**atp5md ATP synthase membrane subunit DAPIT, mitochondrial, Danio rerio [H0WES8]**

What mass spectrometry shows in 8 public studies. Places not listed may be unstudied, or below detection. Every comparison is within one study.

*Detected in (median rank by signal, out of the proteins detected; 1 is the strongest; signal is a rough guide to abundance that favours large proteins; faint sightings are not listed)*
heart atrium [rank 97 of 830 (1 study)]
heart [rank 290 of 1200 (1 study)]
medulla oblongata [rank 240 of 580 (1 study)]
telencephalon [rank 270 of 700 (1 study)]
eye [rank 590 of 2700 (1 study)]
tectum and habenula [rank 330 of 720 (1 study)]
liver [rank 1400 of 5200 (1 study)]
PAC2 cells [rank 1700 of 6400 (1 study)]
embryo [rank 2500 of 3800 (1 study)]
sperm [rank 2900 of 4700 (1 study)]